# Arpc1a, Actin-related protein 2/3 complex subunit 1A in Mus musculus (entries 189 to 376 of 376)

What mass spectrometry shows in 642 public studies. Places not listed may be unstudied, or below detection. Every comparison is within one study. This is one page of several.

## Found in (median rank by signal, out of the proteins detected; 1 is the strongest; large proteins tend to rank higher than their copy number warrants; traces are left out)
- back skin | no. 2000 of 3600 (1 study)
- MII oocytes | no. 2400 of 5200 (2 studies, 2100 to 2800)
- embryonic fibroblasts | no. 2700 of 6500 (13 studies, middle half 2100 to 3500)
- lung tumor | no. 2400 of 5000 (2 studies, 1500 to 3200)
- tenocytes | no. 2700 of 6200 (1 study)
- pluripotent stem cells | no. 2900 of 7000 (1 study)
- NIH-3T3 cells | no. 2900 of 6800 (1 study)
- epididymal white adipose tissue | no. 2400 of 4600 (4 studies, 1400 to 4000)
- cerebrospinal fluid | no. 1800 of 2800 (1 study)
- rectus femoris muscle | no. 1800 of 2700 (1 study)
- liver sinusoidal endothelial cells | no. 2800 of 6500 (1 study)
- dorsal root ganglion | no. 3100 of 7900 (3 studies, 2000 to 3600)
- brown adipose tissue | no. 2400 of 4700 (7 studies, 1600 to 3100)
- activated splenocytes | no. 2500 of 5000 (1 study)
- tibialis anterior muscle | no. 1900 of 3000 (1 study)
- sublingual gland | no. 2200 of 3900 (1 study)
- C2C12 myotubes | no. 2600 of 5400 (2 studies, 1600 to 3700)
- primary myoblasts | no. 2800 of 6000 (1 study)
- testis | no. 2800 of 5900 (7 studies, 430 to 5100)
- skin fibroblasts | no. 2700 of 5400 (1 study)
- adipose tissue | no. 3000 of 6500 (1 study)
- calvarial osteoblasts | no. 2700 of 4800 (1 study)
- blastocyst | no. 2600 of 4400 (3 studies, 2300 to 2900)
- lineage-negative bone marrow cells | no. 2400 of 4000 (1 study)
- T-cell blasts | no. 2500 of 4100 (1 study)
- ileum | no. 3000 of 6100 (1 study)
- synovial fluid cells | no. 2200 of 3100 (1 study)
- cancer-associated fibroblasts | no. 3100 of 5500 (1 study)
- blood progenitor cells | no. 3800 of 8300 (1 study)
- colon epithelial cells | no. 3500 of 6800 (3 studies, 2600 to 3600)
- peritoneal macrophages | no. 3400 of 6800 (1 study)
- naive CD8+ T cells | no. 2900 of 4700 (2 studies)
- Ba/F3 cells | no. 3200 of 5700 (1 study)
- lung fibroblasts | no. 3600 of 7100 (1 study)
- distal colon | no. 3300 of 6000 (1 study)
- pericytes | no. 3000 of 5000 (1 study)
- Hepa 1-6 cells | no. 3800 of 7800 (1 study)
- IMG microglial cells | no. 3900 of 8100 (1 study)
- liver endothelial cells | no. 2800 of 4100 (1 study)
- N9 microglia | no. 3500 of 6300 (1 study)
- CGR8 cells | no. 3400 of 6000 (1 study)
- pancreatic cancer organoids | no. 3200 of 5100 (1 study)
- preMegE bone marrow progenitors | no. 2900 of 4200 (1 study)
- gonadal white adipocytes | no. 3900 of 7600 (1 study)
- preosteoclasts | no. 3400 of 5600 (1 study)
- E0771 cells | no. 3500 of 6000 (1 study)
- peritoneal exudate cells | no. 3200 of 4700 (1 study)
- BV-2 cells | no. 4200 of 8100 (1 study)
- LLC cells | no. 3500 of 5500 (1 study)
- proximal colon | no. 3700 of 5900 (1 study)
- bone marrow-derived macrophages | no. 4300 of 7800 (3 studies, 1600 to 4800)
- MH22a cells | no. 3900 of 6300 (1 study)
- lung adenocarcinoma cells | no. 3600 of 5500 (1 study)
- B16-F10 cells | no. 4200 of 7400 (1 study)
- AML cells | no. 3800 of 5600 (1 study)
- pancreatic cancer cells | no. 4400 of 7100 (1 study)
- fibroblasts | no. 4700 of 7900 (1 study)
- hepatoma cells | no. 5200 of 8600 (1 study)

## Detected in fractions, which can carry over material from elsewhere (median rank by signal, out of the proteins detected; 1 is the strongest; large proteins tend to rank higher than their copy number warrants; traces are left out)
- hippocampus, cytosol | no. 210 of 7800 (1 study)
- hippocampus, P2 membrane fraction | no. 190 of 2900 (1 study)
- hippocampus, soluble fraction | no. 130 of 1500 (1 study)
- cortical neuron neurites, neurites | no. 240 of 4500 (1 study)
- cortical neuron soma, soma | no. 290 of 5800 (1 study)
- hippocampus, synaptosomes | no. 280 of 4800 (5 studies, 180 to 410)
- cerebral cortex, cytosol | no. 370 of 8200 (1 study)
- cerebral cortex, synaptosomes | no. 360 of 6400 (2 studies)
- brain, synaptoneurosomes | no. 380 of 4300 (1 study)
- hippocampus, FACS-sorted mossy fiber synaptosomes | no. 330 of 2400 (1 study)
- brain, extracellular vesicles | no. 360 of 2900 (2 studies, 330 to 390)
- synaptosomes | no. 320 of 2300 (2 studies, 300 to 340)
- striatum, synaptosomes | no. 610 of 7800 (1 study)
- cerebral cortex, synaptoneurosomes | no. 540 of 5500 (2 studies, 530 to 550)
- T-cell blasts, T-cell immunological synaptosomes | no. 440 of 3300 (1 study)
- striatum, synaptic membranes | no. 400 of 2700 (2 studies, 290 to 520)
- frontal cortex, synaptosomes | no. 450 of 3000 (1 study)
- cortical neurons, membranes | no. 360 of 1900 (1 study)
- striatum synaptosomes, synaptosomes | no. 450 of 2500 (1 study)
- brain, mitochondria | no. 450 of 2400 (3 studies, 420 to 720)
- brain, membranes | no. 560 of 3700 (4 studies, 230 to 910)
- SCLC cells, extracellular vesicles | no. 450 of 2300 (1 study)
- brain, synaptic vesicles | no. 530 of 3100 (1 study)
- cerebral cortex, synaptic fraction | no. 410 of 1700 (1 study)
- cerebellum, synaptic membranes | no. 550 of 3000 (1 study)
- prefrontal cortex, synaptic membranes | no. 570 of 3100 (1 study)
- cortical cultures, culture medium (Mus musculus with Human alphaherpesvirus 1) | no. 550 of 2600 (1 study)
- liver, extracellular matrix | no. 590 of 2800 (1 study)
- gastrocnemius muscle, soluble fraction | no. 820 of 4300 (1 study)
- T-cell blasts, exosomes | no. 710 of 3100 (1 study)
- hippocampus, synaptic membranes | no. 690 of 2900 (1 study)
- retina photoreceptor segments, photoreceptor segments | no. 720 of 3000 (1 study)
- inferior colliculus, synaptosome-enriched P2 fraction | no. 900 of 4700 (1 study)
- heart left ventricle, soluble fraction | no. 840 of 3800 (1 study)
- retina, membranes | no. 890 of 4200 (1 study)
- retina outer nuclear layer, outer nuclear layer | no. 830 of 3200 (1 study)
- astrocytes, culture medium | no. 980 of 3400 (1 study)
- lung, nuclear extract | no. 1600 of 7400 (1 study)
- bone marrow neutrophils, neutrophil extracellular traps (Mus musculus with SFTS virus) | no. 1200 of 4200 (1 study)
- kidney, nuclear extract | no. 1700 of 7200 (1 study)
- brain microvessels, microvascular fragments | no. 2000 of 9100 (1 study)

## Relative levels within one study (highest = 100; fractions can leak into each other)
- podocytes 100, mesangial cells 12, glomerular endothelial cells 8
- brain 100, kidney 43, liver 30
- thymus 100, spleen 43, kidney 33, lung 31
- microglia 100, cultured microglia 79, BV-2 cells 31
- brain 100, kidney 50, liver 35
- brain 100, kidney 38, heart 32, stomach 31, down to liver 13
- dorsal spinal cord 100, paw skin 41, sciatic nerve 30, dorsal root ganglion 17
- fractions of neural stem cells: cytosol 100, whole 45, nucleus 19
- septum 100, hippocampus 90, frontal cortex 84, cerebellum 80, down to tectum 41
- fractions of 4T1 cells: blebbisomes 100, large extracellular vesicles 55, 2800 g pellet 52, motile vesicles 30, down to small extracellular vesicles 26

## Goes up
- rapamycin vs no rapamycin, both with anti-IgM + anti-CD40 + IL-4 — primary B cells from mouse lymph nodes, activated in culture — 1.7× (n=3)
- mTOR inhibitor (5 days) vs normal E4.5 — single pre-implantation mouse embryos — 2× (n=4)
- LPS (24 h) vs untreated, wild type — bone marrow-derived macrophages from mice — quantified only in WT LPS 24h (n=3)
- Ant2 knockout vs wild type — CD8 T cells from spleen of mice — quantified only in Ant2 knockout (n=5)
- ZNG1 mutant vs wild type, both with Beng50 — cultured mouse cells with mutant ZNG1 vs cultured mouse cells with wild-type ZNG1 — 1.9× (n=4)
- day 3 vs day 0 of reprogramming, wild-type — mouse embryonic fibroblasts and early iPSC colonies during reprogramming with Yamanaka factors — 2.2× (n=3)
- 24 h of epiblast-like cell induction vs untreated — mouse embryonic stem cells (E14TG2a) differentiated towards epiblast-like cells — 1.5× (n=4)
- 48 h of epiblast-like cell induction vs untreated — mouse embryonic stem cells (E14TG2a) differentiated towards epiblast-like cells — 2.4× (n=4)
- 72 h of epiblast-like cell induction vs untreated — mouse embryonic stem cells (E14TG2a) differentiated towards epiblast-like cells — 2.8× (n=4)
- serum/LIF steady state vs 2iL ground state — mouse E14Tg2a embryonic stem cells — 4.2× (n=3)
- 2iL to serum/LIF for 1 day vs 2iL — mouse E14Tg2a embryonic stem cells — 2× (n=3)
- 2iL to serum/LIF for 3 days vs 2iL — mouse E14Tg2a embryonic stem cells — 1.8× (n=3)
- 2iL to serum/LIF for 7 days vs 2iL — mouse E14Tg2a embryonic stem cells — 3.3× (n=3)
- 72 h vs 0 h — mouse embryonic stem cell-derived gastruloids — 1.6× (n=3)
- 96 h vs 0 h — mouse embryonic stem cell-derived gastruloids — 2.1× (n=3)
- 120 h vs 0 h — mouse embryonic stem cell-derived gastruloids — 1.9× (n=3)
- 6-AN/Cys@ZIF-8 (24 h) vs untreated — mouse Hepa1-6 hepatoma cells — 1.8× (n=4)
- differentiated enterocyte-like state (Wnt inhibition with IWP-2) vs crypt-like state (Wnt stimulation with CHIR99021) — mini-gut organoids grown from mouse Lgr5+ intestinal stem cells in Matrigel — 1.7× (n=3)
- differentiated (Wnt inhibition, IWP-2) vs crypt-like (Wnt stimulation, CHIR99021) — mini-gut organoids grown in Matrigel from mouse Lgr5+ intestinal stem cells — 1.7× (n=3)
- Neisseria OMVs (50 µg/mL, 24 h) vs PBS — mouse macrophages in culture — 24× (n=3)
- tirapazamine-resistant subline (kept in 5 µM tirapazamine) vs parental line — mouse MH22a hepatoma cells — 1.4× (n=3)
- postnatal day 15 vs day 10 — oocytes isolated from mouse ovaries — 1.5× (n=6)
- beta-cell Atg7 knockout vs littermate control — islets of Langerhans from young adult mice — 1.3× (n=3)
- 24 h 2D culture of primary hepatocytes vs whole liver — primary hepatocytes isolated from liver of adult male C57BL/6NTac mice and 2D-cultured vs liver of adult male C57BL/6NTac mice — 4.6× (n=8)
- zygotene vs leptotene spermatocytes — sorted male germ cells from mouse testis — 1.6× (n=3)

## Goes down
- blastocyst vs full-grown oocyte — blastocysts from C57BL/6J female x PWK/PhJ male mice, cultured in vitro from 8-cell embryos vs full-grown oocytes of C57BL/6J female mice — 2× (n=2)
- CD3/CD28 activation for 48 h vs non-stimulated, empty vector — primary CD4+ T cells from mice transduced with an empty vector — 1.5× (n=4)
- PD184352 (2 uM) vs no inhibitor, both GP33-stimulated for 24 h — CD8 T cells sorted from lymph nodes of P14 TCR-transgenic mice after in vitro peptide stimulation — 1.8× (n=3)
- wild-type C. rodentium-attached cells (6 dpi) vs uninfected — EpCAM+ colonic epithelial cells sorted from distal colon of C57BL/6 mice — 2.8× (n=3)
- CRM12 C. rodentium-attached cells (6 dpi) vs uninfected — EpCAM+ colonic epithelial cells sorted from distal colon of C57BL/6 mice — 2.8× (n=3)
- CYLD-deficient vs wild-type, day 3 of reprogramming — mouse embryonic fibroblasts and early iPSC colonies during reprogramming with Yamanaka factors — 2× (n=3)
- CYLD-deficient vs wild-type, day 4 of reprogramming — mouse embryonic fibroblasts and early iPSC colonies during reprogramming with Yamanaka factors — 3.7× (n=3)
- Lonp1 siRNA knockdown (48 h) vs non-targeting siRNA — immortalized mouse embryonic fibroblasts — 1.8× (n=3)
- Clpp knockout plus Lonp1 knockdown vs control — immortalized mouse embryonic fibroblasts — 1.7× (n=3)
- XO vs XX wild type — female 1.8 XX mouse embryonic stem cells — 1.6× (n=6)
- wild-type Citrobacter rodentium infection vs uninfected — intestinal epithelial cells isolated from the colon of mice — 1.6× (n=2)
- unilateral ureteral obstruction vs sham operation — kidney of adult mice — 7× (n=5)
- DEN-induced tumor vs saline-treated liver — mitochondria isolated from liver of adult C3H/HeJ mice — 6.4× (n=8)
- DEN-induced tumor vs nontumor tissue of DEN-treated mice — mitochondria isolated from liver of adult C3H/HeJ mice — 4.3× (n=9)
- Apc/Smad4 intestinal cancer cachexia vs wild-type littermates, males — liver of C57BL/6N-background mice — 1.5× (n=2)
- SEKI melanoma xenograft cachexia vs tumour-free controls, females — liver of BALB/c nude mice — 1.4× (n=2)
- CCl4 vs olive oil control — liver of male C57BL/6 mice — 1.7× (n=3)
- hepatocyte Tsc1 knockout with RagA GTP vs wild type — livers of adult female mice after 24 h fasting — 1.5× (n=4)
- advanced NASH (fibrotic) vs normal — liver of mice — 1.5× (n=8)
- liver-specific Lonp1 knockout vs wild type — liver of mice — 2× (n=3)
- old (19-21 months) vs young adult (3-4 months) — liver of mice — 1.5× (n=5)
- hepatocyte-specific Atg7 knockout vs control — cytoplasmic fraction of livers from 3-month-old C57BL/6 mice — 1.6×
- fast food-mimicking diet vs low-fat diet, both at 22 °C for 24 weeks — liver of adult male mice — 1.6× (n=6)
- high-fat diet vs normal chow diet — liver of mice — 1.5× (n=8)
- bleomycin (21 days) vs PBS, in wild type — lung of adult C57BL/6J mice — 1.5× (n=3)
- postnatal day 5 vs day 2 — oocytes isolated from mouse ovaries — 4.7× (n=6)
- postnatal day 10 vs day 5 — oocytes isolated from mouse ovaries — 1.7× (n=6)
- corneal abrasion (18 h) vs basal, in Pax6+/+ mice — tears of adult female mice — 1.6× (n=5)
- corneal abrasion (18 h) vs basal, in Pax6+/- mutant mice — tears of adult male mice — 1.7× (n=5)

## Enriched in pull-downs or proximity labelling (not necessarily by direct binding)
- astrocyte TurboID endfoot pull-down vs tdTomato control pull-down, both PBS-injected — streptavidin pull-downs of biotinylated proteins from isolated cortical blood vessels of adult mice with astrocyte-specific AAV expression — 2.1× (n=3)
- astrocyte TurboID endfoot pull-down vs tdTomato control pull-down, both LPS-injected — streptavidin pull-downs of biotinylated proteins from isolated cortical blood vessels of adult mice with astrocyte-specific AAV expression — 2.6× (n=3)
- GFP-Eps8 pull-down vs GFP alone, both untreated — anti-GFP pull-downs from mouse CAD cells — quantified only in Eps8 untreated (n=5)
- GFP-Eps8 pull-down vs GFP alone, both treated with 50 µM CK-666 for 1 h — anti-GFP pull-downs from mouse CAD cells — quantified only in Eps8 CK-666 (n=5)
- GFP-Eps8-deltaCAP pull-down vs GFP alone, both DMSO — GFP-trap pull-downs from mouse CAD cells — quantified only in Eps8-dCAP DMSO (n=4)
- alpha-adducin pull-down vs control IgG — co-immunoprecipitates from cultured mouse hippocampal neurons (DIV 20) — quantified only in adducin bait (n=2)

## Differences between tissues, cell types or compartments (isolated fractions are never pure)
- brain capillary fraction vs whole brain lysate — Mus musculus — 5.4× lower (n=4)
- isolated brain endothelial cells vs full brain tissue — Mus musculus — 9.2× lower (n=4)
- dorsal spinal cord vs dorsal root ganglia — Mus musculus — 6× higher (n=6)
- BFP-positive vs reporter-negative cells — FACS-sorted cells from mouse embryonic stem cell-derived gastruloids — 1.6× lower (n=3)
- kidney vs brain — Mus musculus — 2.4× lower (n=2)
- kidney vs brain — Mus musculus — 2× lower (n=2)
- kidney vs liver, ZT4 — Mus musculus nuclear extract — 1.7× higher (n=3)
- liver vs brain — Mus musculus — 3.4× lower (n=2)
- liver vs brain — Mus musculus — 2.8× lower (n=2)
- mesangial cells vs endothelial cells — Mus musculus — 1.5× higher (n=5)
- nucleus vs whole cell input — mouse neural stem cells — 2.4× lower (n=4)
- nucleus vs cytosol — mouse neural stem cells — 5.5× lower (n=4)
- podocytes vs endothelial cells — Mus musculus — 13× higher (n=5)
- preCFU-E vs preMegE, both wild type — Mus musculus — 3× higher (n=3)
- TIS vs parental cell lysate — Mus musculus T-cell blasts — 31× higher (n=3)
- exosomes vs parental cell lysate — Mus musculus T-cell blasts — 21× higher (n=3)
- TIS vs parental cell lysate — Mus musculus T-cell blasts — 25× higher (n=3)
- exosomes vs parental cell lysate — Mus musculus T-cell blasts — 4.9× higher (n=3)
- thymus vs spleen — Mus musculus — 2× higher (n=3)